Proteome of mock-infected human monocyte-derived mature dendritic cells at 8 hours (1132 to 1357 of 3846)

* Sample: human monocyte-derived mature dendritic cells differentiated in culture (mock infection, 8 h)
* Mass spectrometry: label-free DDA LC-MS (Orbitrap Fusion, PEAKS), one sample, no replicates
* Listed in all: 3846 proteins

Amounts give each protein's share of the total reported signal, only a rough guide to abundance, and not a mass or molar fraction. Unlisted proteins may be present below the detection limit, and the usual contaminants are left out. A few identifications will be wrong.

ATP-dependent DNA helicase Q1 (RECQL) [P46063]: 0.012%; Splicing factor U2AF 35 kDa subunit (U2AF1) [Q01081]: 0.012%; Uncharacterized protein CXorf38 (CXorf38) [Q8TB03]: 0.012%; Proteasome subunit beta type-7 (PSMB7) [Q99436]: 0.012%; Lysosome membrane protein 2 (SCARB2) [Q14108]: 0.012%; Signal recognition particle subunit SRP54 (SRP54) [P61011]: 0.012%; Transcription factor BTF3 (BTF3) [P20290]: 0.012%; Mannose-1-phosphate guanylyltransferase catalytic subunit beta (GMPPB) [Q9Y5P6]: 0.012%; LIM and senescent cell antigen-like-containing domain protein 1 (LIMS1) [P48059]: 0.012%; Nuclear receptor-binding protein (NRBP1) [Q9UHY1]: 0.012%; Membrane-associated progesterone receptor component 1 (PGRMC1) [O00264]: 0.012%.
Enoyl-CoA delta isomerase 1, mitochondrial (ECI1) [P42126]: 0.012%; Testin (TES) [Q9UGI8]: 0.012%; PDZ and LIM domain protein 5 (PDLIM5) [Q96HC4]: 0.012%; Signal recognition particle subunit SRP68 (SRP68) [Q9UHB9]: 0.012%; Protein transport protein Sec24C (SEC24C) [P53992]: 0.012%; RNA-splicing ligase RtcB homolog (RTCB) [Q9Y3I0]: 0.012%; Prefoldin subunit 2 (PFDN2) [Q9UHV9]: 0.012%; E3 ubiquitin-protein ligase ZNF598 (ZNF598) [Q86UK7]: 0.012%; Unconventional myosin-XVIIIa (MYO18A) [A0A0D9SFK2]: 0.012%; HLA class II histocompatibility antigen, DM alpha chain (HLA-DMA) [P28067]: 0.012%; Opioid growth factor receptor (OGFR) [Q9NZT2]: 0.012%.
Guanine nucleotide-binding protein G(s) subunit alpha isoforms short (GNAS) [P63092]: 0.012%; Tumor necrosis factor alpha-induced protein 8 (TNFAIP8) [O95379]: 0.012%; tRNA N6-adenosine threonylcarbamoyltransferase (OSGEP) [Q9NPF4]: 0.012%; Endoplasmic reticulum transmembrane helix translocase (ATP13A1) [Q9HD20]: 0.012%; Small glutamine-rich tetratricopeptide repeat-containing protein alpha (SGTA) [O43765]: 0.012%; Nuclear receptor subfamily 4 group A member 3 (NR4A3) [Q92570]: 0.012%; Mannose-1-phosphate guanylyltransferase regulatory subunit alpha (GMPPA) [Q96IJ6]: 0.012%; NEDD8 ultimate buster 1 (NUB1) [H3BM14]: 0.012%; Eukaryotic translation initiation factor 3 subunit K (EIF3K) [Q9UBQ5]: 0.012%; Endothelial differentiation-related factor 1 (EDF1) [O60869]: 0.012%; 26S proteasome non-ATPase regulatory subunit 10 (PSMD10) [O75832]: 0.012%.
Lipoma-preferred partner (LPP) [Q93052]: 0.012%; Eukaryotic translation initiation factor 4B (EIF4B) [P23588]: 0.012%; Protein TFG (TFG) [Q92734]: 0.012%; Hydroxymethylglutaryl-CoA lyase, mitochondrial (HMGCL) [P35914]: 0.012%; CDKN2A-interacting protein (CDKN2AIP) [Q9NXV6]: 0.012%; Dedicator of cytokinesis protein 2 (DOCK2) [Q92608]: 0.012%; Interferon-stimulated gene 20 kDa protein (ISG20) [Q96AZ6]: 0.012%; Eukaryotic translation initiation factor 3 subunit C (EIF3C) [Q99613]: 0.011%; RELA protein (RELA) [Q2TAM5]: 0.011%; Lamin-B2 (LMNB2) [Q03252]: 0.011%; Adenosine 5'-monophosphoramidase HINT2 (HINT2) [Q9BX68]: 0.011%.
Neutrophil cytosol factor 1 (NCF1) [P14598]: 0.011%; Acyl-coenzyme A thioesterase 13 (ACOT13) [Q9NPJ3]: 0.011%; V-type proton ATPase subunit F (ATP6V1F) [Q16864]: 0.011%; Prefoldin subunit 5 (PFDN5) [Q99471]: 0.011%; Pyridoxal phosphate homeostasis protein (PLPBP) [O94903]: 0.011%; Acylglycerol kinase mitochondrial (AGK) [E9PC15]: 0.011%; Engulfment and cell motility protein 1 (ELMO1) [Q92556]: 0.011%; Deoxycytidine kinase (DCK) [P27707]: 0.011%; Torsin-1A-interacting protein 1 (TOR1AIP1) [Q5JTV8]: 0.011%; Ubiquitin-like FUBI-ribosomal protein eS30 fusion protein (FAU) [P62861]: 0.011%; Src kinase-associated phosphoprotein 2 (SKAP2) [O75563]: 0.011%.
PEST proteolytic signal-containing nuclear protein (PCNP) [Q8WW12]: 0.011%; Microtubule-associated serine/threonine-protein kinase 4 (MAST4) [O15021]: 0.011%; CCR4-NOT transcription complex subunit 1 (CNOT1) [A5YKK6]: 0.011%; GTPase IMAP family member 4 (GIMAP4) [Q9NUV9]: 0.011%; Serpin B10 (SERPINB10) [P48595]: 0.011%; Elongation factor Ts, mitochondrial (TSFM) [P43897]: 0.011%; Nicotinate phosphoribosyltransferase (NAPRT) [Q6XQN6]: 0.011%; Protein phosphatase inhibitor 2 (PPP1R2) [E7EMN6]: 0.011%; Cleavage and polyadenylation specificity factor subunit 5 (NUDT21) [O43809]: 0.011%; Serrate RNA effector molecule homolog (SRRT) [Q9BXP5]: 0.011%; PML-RARA-regulated adapter molecule 1 (PRAM1) [Q96QH2]: 0.011%.
Programmed cell death protein 4 (PDCD4) [Q53EL6]: 0.011%; Succinate dehydrogenase [ubiquinone] iron-sulfur subunit, mitochondrial (SDHB) [P21912]: 0.011%; DnaJ homolog subfamily A member 1 (DNAJA1) [P31689]: 0.011%; Emerin (EMD) [P50402]: 0.011%; Rho guanine nucleotide exchange factor 1 (ARHGEF1) [M0QZR4]: 0.011%; Mitochondrial import receptor subunit TOM34 (TOMM34) [Q15785]: 0.011%; Sterol-4-alpha-carboxylate 3-dehydrogenase, decarboxylating (NSDHL) [Q15738]: 0.011%; Ribosomal protein S6 kinase (RPS6KA1) [E9PGT3]: 0.011%; Glycerol-3-phosphate dehydrogenase, mitochondrial (GPD2) [P43304]: 0.011%; Gamma-parvin (PARVG) [Q9HBI0]: 0.011%; MOB kinase activator 3A (MOB3A) [Q96BX8]: 0.011%.
Eukaryotic peptide chain release factor GTP-binding subunit ERF3B (GSPT2) [Q8IYD1]: 0.011%; Voltage-gated hydrogen channel 1 (HVCN1) [Q96D96]: 0.011%; RNA transcription, translation and transport factor protein (RTRAF) [Q9Y224]: 0.011%; Guanine nucleotide-binding protein G(q) subunit alpha (GNAQ) [P50148]: 0.011%; Kinectin (KTN1) [Q86UP2]: 0.011%; Bifunctional UDP-N-acetylglucosamine 2-epimerase/N-acetylmannosamine kinase (GNE) [Q9Y223]: 0.011%; Peroxiredoxin-4 (PRDX4) [Q13162]: 0.011%; COP9 signalosome complex subunit 2 (COPS2) [B4DIH5]: 0.011%; c-Myc-binding protein (MYCBP) [Q99417]: 0.011%; CDC42 small effector protein 2 (CDC42SE2) [Q9NRR3]: 0.011%; Protein Aster-A (GRAMD1A) [Q96CP6]: 0.011%.
Malignant T-cell-amplified sequence 1 (MCTS1) [Q9ULC4]: 0.011%; Synaptophysin-like protein 1 (SYPL1) [Q16563]: 0.011%; Protein transport protein Sec24D (SEC24D) [O94855]: 0.011%; Isoleucine--tRNA ligase, mitochondrial (IARS2) [Q9NSE4]: 0.011%; Eukaryotic translation initiation factor 5 (EIF5) [P55010]: 0.011%; Procollagen galactosyltransferase 1 (COLGALT1) [Q8NBJ5]: 0.011%; 3-hydroxyisobutyrate dehydrogenase, mitochondrial (HIBADH) [P31937]: 0.011%; Large ribosomal subunit protein uL14 (RPL23) [P62829]: 0.011%; Eukaryotic translation initiation factor 5B (EIF5B) [A0A087WUT6]: 0.011%; Prohibitin-2 (PHB2) [J3KPX7]: 0.011%; CapZ-interacting protein (RCSD1) [Q6JBY9]: 0.011%.
Cell division cycle 5-like protein (CDC5L) [Q99459]: 0.01%; Threonine--tRNA ligase 1, cytoplasmic (TARS1) [P26639]: 0.01%; Presequence protease, mitochondrial (PITRM1) [Q5JRX3]: 0.01%; Rho-related GTP-binding protein RhoC (RHOC) [Q5JR08]: 0.01%; Putative hydrolase DDAH2 (DDAH2) [O95865]: 0.01%; Ubiquitin-conjugating enzyme E2 Z (UBE2Z) [Q9H832]: 0.01%; Ras-related protein Rab-4B (RAB4B) [P61018]: 0.01%; Glutaredoxin-3 (GLRX3) [O76003]: 0.01%; Cytosolic acyl coenzyme A thioester hydrolase (ACOT7) [O00154]: 0.01%; AP-3 complex subunit delta-1 (AP3D1) [O14617]: 0.01%; DDRGK domain-containing protein 1 (DDRGK1) [Q96HY6]: 0.01%.
Muscleblind-like protein 1 (MBNL1) [H7C4T5]: 0.01%; Mannosyl-oligosaccharide glucosidase (MOGS) [Q13724]: 0.01%; Exportin-7 (XPO7) [Q9UIA9]: 0.01%; Myoferlin (MYOF) [H0YD14]: 0.01%; CDGSH iron-sulfur domain-containing protein 2 (CISD2) [Q8N5K1]: 0.01%; Melanoregulin (MREG) [Q8N565]: 0.01%; Phosphoserine aminotransferase (PSAT1) [Q9Y617]: 0.01%; Toll-interacting protein (TOLLIP) [Q9H0E2]: 0.01%; Glucosamine-6-phosphate deaminase 1 (GNPDA1) [P46926]: 0.01%; Rabankyrin-5 (ANKFY1) [Q9P2R3]: 0.01%; HSPE1-MOB4 readthrough (HSPE1-MOB4) [S4R3N1]: 0.01%.
2'-deoxynucleoside 5'-phosphate N-hydrolase 1 (DNPH1) [H0Y8X4]: 0.01%; Signal transducer and activator of transcription 1-alpha/beta (STAT1) [P42224]: 0.01%; Voltage-gated monoatomic cation channel TMEM109 (TMEM109) [Q9BVC6]: 0.01%; Regulator of nonsense transcripts 1 (UPF1) [Q92900]: 0.01%; 1 4-alpha-glucan-branching enzyme (GBE1) [E9PGM4]: 0.01%; Phosphofurin acidic cluster sorting protein 1 (PACS1) [Q6VY07]: 0.01%; Protein mago nashi homolog (MAGOH) [P61326]: 0.01%; Ubiquitin-like modifier-activating enzyme 7 (UBA7) [P41226]: 0.01%; DNA damage-binding protein 1 (DDB1) [Q16531]: 0.01%; Pyridoxal-dependent decarboxylase domain-containing protein 1 (PDXDC1) [Q6P996]: 0.01%; Ras GTPase-activating protein-binding protein 1 (G3BP1) [Q13283]: 0.01%.
Cold shock domain-containing protein E1 (CSDE1) [O75534]: 0.0099%; Protein phosphatase 1 regulatory subunit 12A (PPP1R12A) [O14974]: 0.0099%; Isopentenyl-diphosphate Delta-isomerase 1 (IDI1) [Q13907]: 0.0099%; TRAF family member-associated NF-kappa-B activator (TANK) [Q92844]: 0.0099%; Dedicator of cytokinesis protein 8 (DOCK8) [Q8NF50]: 0.0098%; Long-chain-fatty-acid--CoA ligase 1 (ACSL1) [E7EPM6]: 0.0098%; Phosphomannomutase 2 (PMM2) [O15305]: 0.0098%; Protein NipSnap homolog 3A (NIPSNAP3A) [Q9UFN0]: 0.0097%; Tyrosine-protein kinase Lyn (LYN) [P07948]: 0.0097%; NADH dehydrogenase [ubiquinone] iron-sulfur protein 3, mitochondrial (NDUFS3) [O75489]: 0.0097%; Eukaryotic translation initiation factor 1A, X-chromosomal (EIF1AX) [P47813]: 0.0097%.
Aldehyde dehydrogenase family 3 member A2 (ALDH3A2) [P51648]: 0.0097%; Unconventional myosin-Ic (MYO1C) [F5H6E2]: 0.0097%; Very-long-chain enoyl-CoA reductase (TECR) [Q9NZ01]: 0.0097%; Transmembrane protein 205 (TMEM205) [K7ELQ9]: 0.0096%; RNA-binding protein with serine-rich domain 1 (RNPS1) [H3BMM9]: 0.0096%; Ladinin-1 (LAD1) [O00515]: 0.0096%; Far upstream element-binding protein 3 (FUBP3) [Q96I24]: 0.0096%; Phosphatidylinositol 3,4,5-trisphosphate 5-phosphatase 1 (INPP5D) [Q92835]: 0.0096%; Ubiquitin-conjugating enzyme E2 variant 2 (UBE2V2) [Q15819]: 0.0096%; Transformer-2 protein homolog alpha (TRA2A) [Q13595]: 0.0096%; Leucine-rich repeat-containing protein 47 (LRRC47) [Q8N1G4]: 0.0096%.
Alpha-endosulfine (ENSA) [A6NMQ3]: 0.0096%; NADH-cytochrome b5 reductase 1 (CYB5R1) [Q9UHQ9]: 0.0096%; DnaJ homolog subfamily A member 2 (DNAJA2) [O60884]: 0.0096%; Peroxisomal bifunctional enzyme (EHHADH) [Q08426]: 0.0096%; HCG2044781 (PEDS1-UBE2V1) [I3L0A0]: 0.0096%; TYRO protein tyrosine kinase-binding protein (TYROBP) [X6RGC9]: 0.0096%; Calcium-binding protein 39 (CAB39) [Q9Y376]: 0.0095%; U6 snRNA-associated Sm-like protein LSm6 (LSM6) [P62312]: 0.0095%; NEDD8-conjugating enzyme Ubc12 (UBE2M) [P61081]: 0.0095%; Pre-mRNA-processing-splicing factor 8 (PRPF8) [Q6P2Q9]: 0.0095%; Histone deacetylase 2 (HDAC2) [Q92769]: 0.0095%.
NHP2-like protein 1 (SNU13) [P55769]: 0.0095%; NF-kappa-B essential modulator (IKBKG) [Q9Y6K9]: 0.0094%; Non-selective voltage-gated ion channel VDAC1 (VDAC1) [P21796]: 0.0094%; Splicing factor 3A subunit 2 (SF3A2) [Q15428]: 0.0094%; Protein-arginine deiminase type-2 (PADI2) [Q9Y2J8]: 0.0094%; WW domain-binding protein 2 (WBP2) [A6NG10]: 0.0094%; Tumor necrosis factor receptor type 1-associated DEATH domain protein (TRADD) [Q15628]: 0.0094%; Bifunctional phosphoribosylaminoimidazole carboxylase/phosphoribosylaminoimidazole succinocarboxamide synthetase (PAICS) [P22234]: 0.0094%; Caprin-1 (CAPRIN1) [Q14444]: 0.0094%; Ubiquitin-conjugating enzyme E2 K (UBE2K) [P61086]: 0.0093%; COMM domain-containing protein 4 (COMMD4) [H3BM91]: 0.0093%.
ADP-ribosylation factor 1 (ARF1) [P84077]: 0.0093%; NADH dehydrogenase [ubiquinone] flavoprotein 1, mitochondrial (NDUFV1) [P49821]: 0.0093%; Kinesin light chain 1 (KLC1) [G3V3H3]: 0.0093%; Succinate--CoA ligase [GDP-forming] subunit beta, mitochondrial (SUCLG2) [Q96I99]: 0.0093%; Serine/threonine-protein phosphatase 6 catalytic subunit (PPP6C) [O00743]: 0.0093%; Angiotensin-converting enzyme (ACE) [P12821]: 0.0093%; Endoplasmic reticulum-Golgi intermediate compartment protein 1 (ERGIC1) [Q969X5]: 0.0092%; Glycylpeptide N-tetradecanoyltransferase 1 (NMT1) [P30419]: 0.0092%; Myosin-14 (MYH14) [Q7Z406]: 0.0092%; Constitutive coactivator of PPAR-gamma-like protein 1 (FAM120A) [Q9NZB2]: 0.0092%; Deoxyribose-phosphate aldolase (DERA) [Q9Y315]: 0.0092%.
ATP-dependent RNA helicase DDX1 (DDX1) [A0A087X2G1]: 0.0092%; cAMP-dependent protein kinase type II-alpha regulatory subunit (PRKAR2A) [P13861]: 0.0092%; Protein XRP2 (RP2) [O75695]: 0.0092%; Casein kinase II subunit alpha (CSNK2A1) [P68400]: 0.0092%; G-protein coupled receptor 183 (GPR183) [P32249]: 0.0092%; Programmed cell death protein 5 (PDCD5) [O14737]: 0.0091%; Gamma-interferon-inducible protein 16 (IFI16) [Q16666]: 0.0091%; Tyrosine-protein phosphatase non-receptor type 11 (PTPN11) [Q06124]: 0.0091%; Hydroxyacylglutathione hydrolase, mitochondrial (HAGH) [Q16775]: 0.0091%; Glutaryl-CoA dehydrogenase, mitochondrial (GCDH) [Q92947]: 0.0091%; Ataxin-2-like protein (ATXN2L) [Q8WWM7]: 0.0091%.
Peroxisomal biogenesis factor 19 (PEX19) [P40855]: 0.0091%; Isochorismatase domain-containing protein 1 (ISOC1) [Q96CN7]: 0.0091%; Prefoldin subunit 1 (PFDN1) [E5RGS4]: 0.0091%; Transmembrane 9 superfamily member 2 (TM9SF2) [Q99805]: 0.0091%; Ubiquitin carboxyl-terminal hydrolase 8 (USP8) [P40818]: 0.009%; Ubiquitin-conjugating enzyme E2 D1 (UBE2D1) [A0A087WW00]: 0.009%; Heme oxygenase 2 (HMOX2) [A0A087WT44]: 0.009%; Ribosomal protein S6 kinase alpha-3 (RPS6KA3) [P51812]: 0.009%; Syntaxin-4 (STX4) [Q12846]: 0.0089%; WD repeat-containing protein 13 (WDR13) [Q9H1Z4]: 0.0089%; Spermine synthase (SMS) [P52788]: 0.0089%.
Poly(rC)-binding protein 2 (PCBP2) [Q15366]: 0.0089%; Nuclear protein localization protein 4 homolog (NPLOC4) [Q8TAT6]: 0.0089%; Peptidyl-prolyl cis-trans isomerase NIMA-interacting 1 (PIN1) [Q13526]: 0.0089%; Putative neutrophil cytosol factor 1C (NCF1C) [A8MVU1]: 0.0089%; AP-1 complex subunit gamma-1 (AP1G1) [O43747]: 0.0089%; 26S proteasome non-ATPase regulatory subunit 7 (PSMD7) [P51665]: 0.0089%; NADH dehydrogenase [ubiquinone] 1 beta subcomplex subunit 10 (NDUFB10) [O96000]: 0.0089%; A-kinase anchor protein 12 (AKAP12) [Q02952]: 0.0088%; Dolichyl-diphosphooligosaccharide--protein glycosyltransferase subunit STT3A (STT3A) [P46977]: 0.0088%; Protein phosphatase 1 regulatory subunit 14B (PPP1R14B) [Q96C90]: 0.0088%; Flotillin-2 (FLOT2) [Q14254]: 0.0088%.
Uncharacterized protein KIAA1671 (KIAA1671) [Q9BY89]: 0.0088%; HBS1-like protein (HBS1L) [Q9Y450]: 0.0088%; Bleomycin hydrolase (BLMH) [Q13867]: 0.0088%; Phosphopantothenate--cysteine ligase (PPCS) [Q9HAB8]: 0.0088%; T-complex protein 1 subunit gamma (CCT3) [P49368]: 0.0087%; C-C chemokine receptor type 7 (CCR7) [J3KSS9]: 0.0087%.